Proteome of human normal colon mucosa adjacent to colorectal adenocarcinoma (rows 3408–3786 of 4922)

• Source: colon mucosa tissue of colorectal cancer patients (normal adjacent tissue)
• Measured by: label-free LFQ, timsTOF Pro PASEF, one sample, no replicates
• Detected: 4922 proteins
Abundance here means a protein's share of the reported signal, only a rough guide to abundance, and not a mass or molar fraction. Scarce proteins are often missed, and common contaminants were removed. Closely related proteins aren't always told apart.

• DEF6 Differentially expressed in FDCP 6 homolog | 15 ppm
• PTDSS1 Phosphatidylserine synthase 1 | 15 ppm
• SPAG1 Sperm-associated antigen 1 | 15 ppm
• ANKRD27 Ankyrin repeat domain-containing protein 27 | 15 ppm
• KIAA0319L Dyslexia-associated protein KIAA0319-like protein | 15 ppm
• NAXD ATP-dependent (S)-NAD(P)H-hydrate dehydratase | 15 ppm
• RPRD2 Regulation of nuclear pre-mRNA domain-containing protein 2 | 15 ppm
• ERI3 ERI1 exoribonuclease 3 | 15 ppm
• METTL2B tRNA N(3)-cytidine methyltransferase METTL2B | 15 ppm
• EIF2B5 Translation initiation factor eIF2B subunit epsilon | 15 ppm
• PIK3R4 Phosphoinositide 3-kinase regulatory subunit 4 | 15 ppm
• TMED1 Transmembrane emp24 domain-containing protein 1 | 15 ppm
• QKI KH domain-containing RNA-binding protein QKI | 15 ppm
• UTP4 U3 small nucleolar RNA-associated protein 4 homolog | 15 ppm
• BABAM1 BRISC and BRCA1-A complex member 1 | 14 ppm
• IDI1 Isopentenyl-diphosphate Delta-isomerase 1 | 14 ppm
• PLPP3 Phospholipid phosphatase 3 | 14 ppm
• MRPL16 Large ribosomal subunit protein uL16m | 14 ppm
• F12 Coagulation factor XII | 14 ppm
• SLC12A7 Solute carrier family 12 member 7 | 14 ppm
• SNX18 Sorting nexin-18 | 14 ppm
• USP34 Ubiquitin carboxyl-terminal hydrolase 34 | 14 ppm
• TCOF1 Treacle protein | 14 ppm
• TIMMDC1 Complex I assembly factor TIMMDC1, mitochondrial | 14 ppm
• MINPP1 Multiple inositol polyphosphate phosphatase 1 | 14 ppm
• NEMF Ribosome quality control complex subunit NEMF | 14 ppm
• SMC2 Structural maintenance of chromosomes protein 2 | 14 ppm
• LSM1 U6 snRNA-associated Sm-like protein LSm1 | 14 ppm
• OSBPL11 Oxysterol-binding protein-related protein 11 | 14 ppm
• DCUN1D1 DCN1-like protein 1 | 14 ppm
• HLA-E HLA class I histocompatibility antigen, alpha chain E | 14 ppm
• NCF2 Neutrophil cytosol factor 2 | 14 ppm
• EXOSC8 Exosome complex component RRP43 | 14 ppm
• APAF1 Apoptotic protease-activating factor 1 | 14 ppm
• WDR55 WD repeat-containing protein 55 | 14 ppm
• BCAP29 B-cell receptor-associated protein 29 | 14 ppm
• GZMA Granzyme A | 14 ppm
• PPP1R2B/PPP1R2 Protein phosphatase inhibitor 2 family member B | 14 ppm
• NLRX1 NLR family member X1 | 14 ppm
• UBXN7 UBX domain-containing protein 7 | 14 ppm
• SNX7 Sorting nexin-7 | 14 ppm
• PPP2R5C Serine/threonine-protein phosphatase 2A 56 kDa regulatory subunit gamma isoform | 14 ppm
• MCEE Methylmalonyl-CoA epimerase, mitochondrial | 14 ppm
• TRMT6 tRNA (adenine(58)-N(1))-methyltransferase non-catalytic subunit TRM6 | 14 ppm
• SLC27A3 Long-chain fatty acid transport protein 3 | 14 ppm
• DNAJC9 DnaJ homolog subfamily C member 9 | 14 ppm
• YLPM1 YLP motif-containing protein 1 | 14 ppm
• CAMK1 Calcium/calmodulin-dependent protein kinase type 1 | 14 ppm
• ATG4B Cysteine protease ATG4B | 14 ppm
• PPP6R1 Serine/threonine-protein phosphatase 6 regulatory subunit 1 | 14 ppm
• SDSL Serine dehydratase-like | 14 ppm
• ERN2 Serine/threonine-protein kinase/endoribonuclease IRE2 | 14 ppm
• IER3IP1 Immediate early response 3-interacting protein 1 | 14 ppm
• GNL1 Guanine nucleotide-binding protein-like 1 | 14 ppm
• F3 Tissue factor | 14 ppm
• VRK1 Serine/threonine-protein kinase VRK1 | 14 ppm
• DYNLT1 Dynein light chain Tctex-type 1 | 14 ppm
• PYCR3 Pyrroline-5-carboxylate reductase 3 | 14 ppm
• SCFD2 Sec1 family domain-containing protein 2 | 14 ppm
• PRRC2C Protein PRRC2C | 14 ppm
• NQO2 Ribosyldihydronicotinamide dehydrogenase [quinone] | 14 ppm
• WASHC2A WASH complex subunit 2A | 14 ppm
• PPP6R2 Serine/threonine-protein phosphatase 6 regulatory subunit 2 | 14 ppm
• MOB2 MOB kinase activator 2 | 14 ppm
• ARSL Arylsulfatase L | 14 ppm
• MSH6 DNA mismatch repair protein Msh6 | 14 ppm
• MB Myoglobin | 14 ppm
• STRN4 Striatin-4 | 14 ppm
• CAV2 Caveolin-2 | 14 ppm
• DOCK9 Dedicator of cytokinesis protein 9 | 14 ppm
• XPO5 Exportin-5 | 14 ppm
• SMAD2/SMAD3 Mothers against decapentaplegic homolog 2 | 14 ppm
• UBXN6 UBX domain-containing protein 6 | 14 ppm
• EXOSC9 Exosome complex component RRP45 | 14 ppm
• TDP2 Tyrosyl-DNA phosphodiesterase 2 | 14 ppm
• RNF114 E3 ubiquitin-protein ligase RNF114 | 14 ppm
• OSBPL9 Oxysterol-binding protein-related protein 9 | 14 ppm
• NCK2 Cytoplasmic protein NCK2 | 14 ppm
• CMC2 COX assembly mitochondrial protein 2 homolog | 14 ppm
• HGD Homogentisate 1,2-dioxygenase | 14 ppm
• YARS2 Tyrosine--tRNA ligase, mitochondrial | 14 ppm
• CHCHD6 MICOS complex subunit MIC25 | 14 ppm
• TBC1D23 TBC1 domain family member 23 | 14 ppm
• SMC4 Structural maintenance of chromosomes protein 4 | 14 ppm
• ARFGAP1 ADP-ribosylation factor GTPase-activating protein 1 | 14 ppm
• NXPE4 NXPE family member 4 | 14 ppm
• URM1 Ubiquitin-related modifier 1 | 14 ppm
• FAM177A1 Protein FAM177A1 | 14 ppm
• ERGIC2 Endoplasmic reticulum-Golgi intermediate compartment protein 2 | 14 ppm
• TARS2 Threonine--tRNA ligase, mitochondrial | 14 ppm
• EBNA1BP2 Probable rRNA-processing protein EBP2 | 14 ppm
• GTF2F1 General transcription factor IIF subunit 1 | 14 ppm
• SLC35E1 Solute carrier family 35 member E1 | 14 ppm
• ADI1 Acireductone dioxygenase | 13 ppm
• SP100 Nuclear autoantigen Sp-100 | 13 ppm
• ANKRD44 Serine/threonine-protein phosphatase 6 regulatory ankyrin repeat subunit B | 13 ppm
• DECR2 Peroxisomal 2,4-dienoyl-CoA reductase [(3E)-enoyl-CoA-producing] | 13 ppm
• GSK3A Glycogen synthase kinase-3 alpha | 13 ppm
• TSPAN8 Tetraspanin-8 | 13 ppm
• ANKS1A Ankyrin repeat and SAM domain-containing protein 1A | 13 ppm
• SSU72 RNA polymerase II subunit A C-terminal domain phosphatase SSU72 | 13 ppm
• MLPH Melanophilin | 13 ppm
• ADAM17 Disintegrin and metalloproteinase domain-containing protein 17 | 13 ppm
• IGFBP7 Insulin-like growth factor-binding protein 7 | 13 ppm
• P4HA2 Prolyl 4-hydroxylase subunit alpha-2 | 13 ppm
• PLEK Pleckstrin | 13 ppm
• DOCK5 Dedicator of cytokinesis protein 5 | 13 ppm
• CNOT3 CCR4-NOT transcription complex subunit 3 | 13 ppm
• EMC8 ER membrane protein complex subunit 8 | 13 ppm
• RABEP2 Rab GTPase-binding effector protein 2 | 13 ppm
• CSNK1D/CSNK1E Casein kinase I isoform delta | 13 ppm
• GET4 Golgi to ER traffic protein 4 homolog | 13 ppm
• TMEM45B Transmembrane protein 45B | 13 ppm
• PARN Poly(A)-specific ribonuclease PARN | 13 ppm
• ITPR1 Inositol 1,4,5-trisphosphate-gated calcium channel ITPR1 | 13 ppm
• ZC3HAV1L Zinc finger CCCH-type antiviral protein 1-like | 13 ppm
• MRPL21 Large ribosomal subunit protein bL21m | 13 ppm
• SNX8 Sorting nexin-8 | 13 ppm
• RPS4Y1 Small ribosomal subunit protein eS4, Y isoform 1 | 13 ppm
• ATP8A1 Phospholipid-transporting ATPase IA | 13 ppm
• PAK4 Serine/threonine-protein kinase PAK 4 | 13 ppm
• NUDCD3 NudC domain-containing protein 3 | 13 ppm
• PRP4K Serine/threonine-protein kinase PRP4 homolog | 13 ppm
• CYP27A1 Sterol 26-hydroxylase, mitochondrial | 13 ppm
• AHCTF1 Protein ELYS | 13 ppm
• LARP7 La-related protein 7 | 13 ppm
• DIDO1 Death-inducer obliterator 1 | 13 ppm
• ASNS Asparagine synthetase [glutamine-hydrolyzing] | 13 ppm
• RMC1 Regulator of MON1-CCZ1 complex | 13 ppm
• DPYD Dihydropyrimidine dehydrogenase [NADP(+)] | 13 ppm
• CRACR2A EF-hand calcium-binding domain-containing protein 4B | 13 ppm
• QTRT2 Queuine tRNA-ribosyltransferase accessory subunit 2 | 13 ppm
• PLIN2 Perilipin-2 | 13 ppm
• VPS37B Vacuolar protein sorting-associated protein 37B | 13 ppm
• GATB Glutamyl-tRNA(Gln) amidotransferase subunit B, mitochondrial | 13 ppm
• VSIG2 V-set and immunoglobulin domain-containing protein 2 | 13 ppm
• HK3 Hexokinase-3 | 13 ppm
• EXOSC6 Exosome complex component MTR3 | 13 ppm
• GNAI1 Guanine nucleotide-binding protein G(i) subunit alpha-1 | 13 ppm
• ANKRD28 Serine/threonine-protein phosphatase 6 regulatory ankyrin repeat subunit A | 13 ppm
• REPS1 RalBP1-associated Eps domain-containing protein 1 | 13 ppm
• STK38 Serine/threonine-protein kinase 38 | 13 ppm
• PPP1R9B Neurabin-2 | 13 ppm
• CNPY3 Protein canopy homolog 3 | 13 ppm
• FCER1G High affinity immunoglobulin epsilon receptor subunit gamma | 13 ppm
• EXOSC10 Exosome complex component 10 | 13 ppm
• ARHGAP25 Rho GTPase-activating protein 25 | 13 ppm
• THG1L Probable tRNA(His) guanylyltransferase | 13 ppm
• ELP2 Elongator complex protein 2 | 13 ppm
• MRPL11 Large ribosomal subunit protein uL11m | 13 ppm
• CERS2 Ceramide synthase 2 | 13 ppm
• MIOS GATOR2 complex protein MIOS | 13 ppm
• BCKDK Branched-chain alpha-ketoacid dehydrogenase kinase | 13 ppm
• CALML4 Calmodulin-like protein 4 | 13 ppm
• GSK3B Glycogen synthase kinase-3 beta | 13 ppm
• TOM1L1 TOM1-like protein 1 | 13 ppm
• AKR1C1 Aldo-keto reductase family 1 member C1 | 13 ppm
• RPTOR Regulatory-associated protein of mTOR | 13 ppm
• DR1 Protein Dr1 | 13 ppm
• SMARCC1 SWI/SNF complex subunit SMARCC1 | 13 ppm
• PRTN3 Myeloblastin | 13 ppm
• HLA-DQB1 HLA class II histocompatibility antigen, DQ beta 1 chain | 13 ppm
• TSC2 Tuberin | 13 ppm
• ECE1 Endothelin-converting enzyme 1 | 13 ppm
• UBE3C Ubiquitin-protein ligase E3C | 13 ppm
• AGTRAP Type-1 angiotensin II receptor-associated protein | 13 ppm
• TRADD Tumor necrosis factor receptor type 1-associated DEATH domain protein | 13 ppm
• TNS2 Tensin-2 | 13 ppm
• C8orf82 UPF0598 protein C8orf82 | 13 ppm
• MRPS15 Small ribosomal subunit protein uS15m | 13 ppm
• CLPX ATP-dependent clpX-like chaperone, mitochondrial | 13 ppm
• C17orf75 Protein Njmu-R1 | 13 ppm
• DGUOK Deoxyguanosine kinase, mitochondrial | 13 ppm
• IRF4 Interferon regulatory factor 4 | 13 ppm
• MRPS21 Small ribosomal subunit protein bS21m | 12 ppm
• GON7 EKC/KEOPS complex subunit GON7 | 12 ppm
• ILKAP Integrin-linked kinase-associated serine/threonine phosphatase 2C | 12 ppm
• MRPL48 Large ribosomal subunit protein mL48 | 12 ppm
• HMBS Porphobilinogen deaminase | 12 ppm
• PTK2B Protein-tyrosine kinase 2-beta | 12 ppm
• OTULINL Inactive ubiquitin thioesterase OTULINL | 12 ppm
• GNPAT Dihydroxyacetone phosphate acyltransferase | 12 ppm
• AK4 Adenylate kinase 4, mitochondrial | 12 ppm
• STAG1 Cohesin subunit SA-1 | 12 ppm
• TERF2IP Telomeric repeat-binding factor 2-interacting protein 1 | 12 ppm
• ADNP Activity-dependent neuroprotector homeobox protein | 12 ppm
• UBFD1 Ubiquitin domain-containing protein UBFD1 | 12 ppm
• DHX36 ATP-dependent DNA/RNA helicase DHX36 | 12 ppm
• PBRM1 Protein polybromo-1 | 12 ppm
• ATE1 Arginyl-tRNA--protein transferase 1 | 12 ppm
• DHX32 Putative pre-mRNA-splicing factor ATP-dependent RNA helicase DHX32 | 12 ppm
• MRPL28 Large ribosomal subunit protein bL28m | 12 ppm
• RGS10 Regulator of G-protein signaling 10 | 12 ppm
• YME1L1 ATP-dependent zinc metalloprotease YME1L1 | 12 ppm
• LIMD1 LIM domain-containing protein 1 | 12 ppm
• MROH1 Maestro heat-like repeat-containing protein family member 1 | 12 ppm
• RABGAP1L Rab GTPase-activating protein 1-like | 12 ppm
• NOL3 Nucleolar protein 3 | 12 ppm
• AQR RNA helicase aquarius | 12 ppm
• ARMC1 Armadillo repeat-containing protein 1 | 12 ppm
• ADA Adenosine deaminase | 12 ppm
• THEMIS2 Protein THEMIS2 | 12 ppm
• PDZD11 PDZ domain-containing protein 11 | 12 ppm
• DDX54 ATP-dependent RNA helicase DDX54 | 12 ppm
• BACC1 BPTF-associated chromatin complex component 1 | 12 ppm
• FBXO22 F-box only protein 22 | 12 ppm
• BTD Biotinidase | 12 ppm
• MRPL2 Large ribosomal subunit protein uL2m | 12 ppm
• FAM98C Protein FAM98C | 12 ppm
• BPHL Serine hydrolase BPHL | 12 ppm
• EIF2D Eukaryotic translation initiation factor 2D | 12 ppm
• CHL1 Neural cell adhesion molecule L1-like protein | 12 ppm
• TRIM33 E3 ubiquitin-protein ligase TRIM33 | 12 ppm
• PUDP Pseudouridine-5'-phosphatase | 12 ppm
• ATL1 Atlastin-1 | 12 ppm
• FAM50A Protein FAM50A | 12 ppm
• CELF2 CUGBP Elav-like family member 2 | 12 ppm
• PAF1 RNA polymerase II-associated factor 1 homolog | 12 ppm
• THEM6 Protein THEM6 | 12 ppm
• DNAJB4 DnaJ homolog subfamily B member 4 | 12 ppm
• ZNF512 Zinc finger protein 512 | 12 ppm
• YY1 Transcriptional repressor protein YY1 | 12 ppm
• HOOK3 Protein Hook homolog 3 | 12 ppm
• SERPINA7 Thyroxine-binding globulin | 12 ppm
• UBLCP1 Ubiquitin-like domain-containing CTD phosphatase 1 | 12 ppm
• POLD1 DNA polymerase delta catalytic subunit | 12 ppm
• PTGDS Prostaglandin-H2 D-isomerase | 12 ppm
• DUSP23 Dual specificity protein phosphatase 23 | 12 ppm
• RSF1 Remodeling and spacing factor 1 | 12 ppm
• AFAP1L2 Actin filament-associated protein 1-like 2 | 12 ppm
• EML3 Echinoderm microtubule-associated protein-like 3 | 12 ppm
• PPFIBP1 Liprin-beta-1 | 12 ppm
• YIF1A Protein YIF1A | 12 ppm
• LEMD3 Inner nuclear membrane protein Man1 | 12 ppm
• OAS1 2'-5'-oligoadenylate synthase 1 | 12 ppm
• FCSK L-fucose kinase | 12 ppm
• MMGT1 ER membrane protein complex subunit 5 | 12 ppm
• CILP Cartilage intermediate layer protein 1 | 12 ppm
• UBL4A Ubiquitin-like protein 4A | 12 ppm
• AUP1 Lipid droplet-regulating VLDL assembly factor AUP1 | 12 ppm
• CHST5/CHST6 Carbohydrate sulfotransferase 5 | 12 ppm
• COMMD3 COMM domain-containing protein 3 | 12 ppm
• YES1 Tyrosine-protein kinase Yes | 12 ppm
• POLR2I DNA-directed RNA polymerase II subunit RPB9 | 12 ppm
• PTK6 Protein-tyrosine kinase 6 | 12 ppm
• GMIP GEM-interacting protein | 12 ppm
• PLTP Phospholipid transfer protein | 12 ppm
• TCIRG1 V-type proton ATPase 116 kDa subunit a 3 | 12 ppm
• THOC6 THO complex subunit 6 | 12 ppm
• GTF2F2 General transcription factor IIF subunit 2 | 12 ppm
• CRELD2 Protein disulfide isomerase CRELD2 | 12 ppm
• VAMP7 Vesicle-associated membrane protein 7 | 12 ppm
• MRPL41 Large ribosomal subunit protein mL41 | 12 ppm
• CHCHD2/CHCHD2P9 Coiled-coil-helix-coiled-coil-helix domain-containing protein 2 | 12 ppm
• BAG2 BAG family molecular chaperone regulator 2 | 12 ppm
• RBPMS RNA-binding protein with multiple splicing | 12 ppm
• LRCH1 Leucine-rich repeat and calponin homology domain-containing protein 1 | 12 ppm
• CNOT10 CCR4-NOT transcription complex subunit 10 | 12 ppm
• CYTH2/CYTH3/CYTH1 Cytohesin-2 | 12 ppm
• FRG1 Protein FRG1 | 12 ppm
• PPP4R2 Serine/threonine-protein phosphatase 4 regulatory subunit 2 | 12 ppm
• NCALD Neurocalcin-delta | 12 ppm
• TBC1D17 TBC1 domain family member 17 | 12 ppm
• MFSD10 Major facilitator superfamily domain-containing protein 10 | 12 ppm
• COX11 Cytochrome c oxidase assembly protein COX11, mitochondrial | 11 ppm
• KLC2 Kinesin light chain 2 | 11 ppm
• OCLN Occludin | 11 ppm
• CDCP1 CUB domain-containing protein 1 | 11 ppm
• ABCB7 Iron-sulfur clusters transporter ABCB7, mitochondrial | 11 ppm
• CTH Cystathionine gamma-lyase | 11 ppm
• C6orf120 UPF0669 protein C6orf120 | 11 ppm
• TMEM106B Transmembrane protein 106B | 11 ppm
• PKN1 Serine/threonine-protein kinase N1 | 11 ppm
• UBA5 Ubiquitin-like modifier-activating enzyme 5 | 11 ppm
• MAN2C1 Alpha-mannosidase 2C1 | 11 ppm
• ASPSCR1 Tether containing UBX domain for GLUT4 | 11 ppm
• ALG11 GDP-Man:Man(3)GlcNAc(2)-PP-Dol alpha-1,2-mannosyltransferase | 11 ppm
• QPCTL Glutaminyl-peptide cyclotransferase-like protein | 11 ppm
• MAPK9 Mitogen-activated protein kinase 9 | 11 ppm
• CLRN3 Clarin-3 | 11 ppm
• PPOX Protoporphyrinogen oxidase | 11 ppm
• ABCC1 Multidrug resistance-associated protein 1 | 11 ppm
• NRAS/HRAS GTPase NRas | 11 ppm
• OMA1 Metalloendopeptidase OMA1, mitochondrial | 11 ppm
• MAP3K20 Mitogen-activated protein kinase kinase kinase 20 | 11 ppm
• GIT1 ARF GTPase-activating protein GIT1 | 11 ppm
• ZC3H14 Zinc finger CCCH domain-containing protein 14 | 11 ppm
• UPF2 Regulator of nonsense transcripts 2 | 11 ppm
• LGALS9C/LGALS9B Galectin-9C | 11 ppm
• GNG10 Guanine nucleotide-binding protein G(I)/G(S)/G(O) subunit gamma-10 | 11 ppm
• GALC Galactocerebrosidase | 11 ppm
• HDAC6 Protein deacetylase HDAC6 | 11 ppm
• DHRS9 Dehydrogenase/reductase SDR family member 9 | 11 ppm
• MTHFD1L Monofunctional C1-tetrahydrofolate synthase, mitochondrial | 11 ppm
• SELENOS Selenoprotein S | 11 ppm
• MRPS31 Small ribosomal subunit protein mS31 | 11 ppm
• PAFAH2 Platelet-activating factor acetylhydrolase 2, cytoplasmic | 11 ppm
• PDLIM2 PDZ and LIM domain protein 2 | 11 ppm
• NHEJ1 Non-homologous end-joining factor 1 | 11 ppm
• DCAF7 DDB1- and CUL4-associated factor 7 | 11 ppm
• NOL11 Nucleolar protein 11 | 11 ppm
• CPSF4 Cleavage and polyadenylation specificity factor subunit 4 | 11 ppm
• MMP2 72 kDa type IV collagenase | 11 ppm
• PPIL4 Peptidyl-prolyl cis-trans isomerase-like 4 | 11 ppm
• EMG1 Ribosomal RNA small subunit methyltransferase NEP1 | 11 ppm
• ANKRD22 Ankyrin repeat domain-containing protein 22 | 11 ppm
• ERBB2 Receptor tyrosine-protein kinase erbB-2 | 11 ppm
• FAM136A Protein FAM136A | 11 ppm
• LTN1 E3 ubiquitin-protein ligase listerin | 11 ppm
• TMC4 Voltage-gated chloride channel TMC4 | 11 ppm
• DOCK10 Dedicator of cytokinesis protein 10 | 11 ppm
• THSD4 Thrombospondin type-1 domain-containing protein 4 | 11 ppm
• TRAPPC3 Trafficking protein particle complex subunit 3 | 11 ppm
• MFGE8 Lactadherin | 11 ppm
• DDX27 Probable ATP-dependent RNA helicase DDX27 | 11 ppm
• BIN2 Bridging integrator 2 | 11 ppm
• ENG Endoglin | 11 ppm
• ARL2 ADP-ribosylation factor-like protein 2 | 11 ppm
• HDHD2 Haloacid dehalogenase-like hydrolase domain-containing protein 2 | 11 ppm
• SLC35C1 GDP-fucose transporter 1 | 11 ppm
• DDX24 ATP-dependent RNA helicase DDX24 | 11 ppm
• NAT1 Arylamine N-acetyltransferase 1 | 11 ppm
• ABCC4 ATP-binding cassette sub-family C member 4 | 11 ppm
• VIPAS39 Spermatogenesis-defective protein 39 homolog | 11 ppm
• TOR1AIP2 Torsin-1A-interacting protein 2 | 11 ppm
• NRP1 Neuropilin-1 | 11 ppm
• PODN Podocan | 11 ppm
• ITIH5 Inter-alpha-trypsin inhibitor heavy chain H5 | 11 ppm
• WAS Actin nucleation-promoting factor WAS | 11 ppm
• LUZP1 Leucine zipper protein 1 | 11 ppm
• RALGAPA2 Ral GTPase-activating protein subunit alpha-2 | 11 ppm
• SIRT2 NAD-dependent protein deacetylase sirtuin-2 | 11 ppm
• CBFB Core-binding factor subunit beta | 11 ppm
• CLN6 Ceroid-lipofuscinosis neuronal protein 6 | 11 ppm
• THOC7 THO complex subunit 7 | 11 ppm
• ERAP2 Endoplasmic reticulum aminopeptidase 2 | 11 ppm
• TOR4A Torsin-4A | 11 ppm
• BABAM2 BRISC and BRCA1-A complex member 2 | 11 ppm
• PAK1IP1 p21-activated protein kinase-interacting protein 1 | 11 ppm
• MTPAP Poly(A) RNA polymerase, mitochondrial | 11 ppm
• XRCC1 DNA repair protein XRCC1 | 11 ppm
• SPRYD7 SPRY domain-containing protein 7 | 11 ppm
• SERINC1 Serine incorporator 1 | 11 ppm
• SLC35A3 UDP-N-acetylglucosamine transporter | 11 ppm
• NFKB2 Nuclear factor NF-kappa-B p100 subunit | 11 ppm
• ARFGAP2 ADP-ribosylation factor GTPase-activating protein 2 | 11 ppm
• CDH11 Cadherin-11 | 11 ppm
• C4B Complement C4-B | 11 ppm
• GPAA1 GPI-anchor transamidase component GPAA1 | 11 ppm
• GAL3ST2 Galactose-3-O-sulfotransferase 2 | 11 ppm
• LTBP2 Latent-transforming growth factor beta-binding protein 2 | 11 ppm
• GATC Glutamyl-tRNA(Gln) amidotransferase subunit C, mitochondrial | 11 ppm
• ACP6 Lysophosphatidic acid phosphatase type 6 | 11 ppm
• HPR Haptoglobin-related protein | 11 ppm
• FOCAD Focadhesin | 11 ppm
• MRPS11 Small ribosomal subunit protein uS11m | 11 ppm
• PPIP5K2 Inositol hexakisphosphate and diphosphoinositol-pentakisphosphate kinase 2 | 11 ppm
• PDK2 [Pyruvate dehydrogenase (acetyl-transferring)] kinase isozyme 2, mitochondrial | 11 ppm
• BCCIP BRCA2 and CDKN1A-interacting protein | 11 ppm
• MAN1B1 Endoplasmic reticulum mannosyl-oligosaccharide 1,2-alpha-mannosidase | 11 ppm
• POLR2G DNA-directed RNA polymerase II subunit RPB7 | 10 ppm
• TMEM168 Transmembrane protein 168 | 10 ppm
• TMEM120A Transmembrane protein 120A | 10 ppm
• PPIE Peptidyl-prolyl cis-trans isomerase E | 10 ppm
• CLASP2 CLIP-associating protein 2 | 10 ppm
• KCTD10 BTB/POZ domain-containing adapter for CUL3-mediated RhoA degradation protein 3 | 10 ppm
• MRPS24 Small ribosomal subunit protein uS3m | 10 ppm
• SYNJ2 Synaptojanin-2 | 10 ppm
• ASAP2 Arf-GAP with SH3 domain, ANK repeat and PH domain-containing protein 2 | 10 ppm
• RPRD1A Regulation of nuclear pre-mRNA domain-containing protein 1A | 10 ppm
• RIPK3 Receptor-interacting serine/threonine-protein kinase 3 | 10 ppm
• SERPINA4 Kallistatin | 10 ppm
• MAN2B2 Epididymis-specific alpha-mannosidase | 10 ppm
• MED23 Mediator of RNA polymerase II transcription subunit 23 | 10 ppm
• CTR9 RNA polymerase-associated protein CTR9 homolog | 10 ppm
• CTBS Di-N-acetylchitobiase | 10 ppm
• VPS13A Intermembrane lipid transfer protein VPS13A | 10 ppm
• HMCN2 Hemicentin-2 | 10 ppm
• WRNIP1 ATPase WRNIP1 | 10 ppm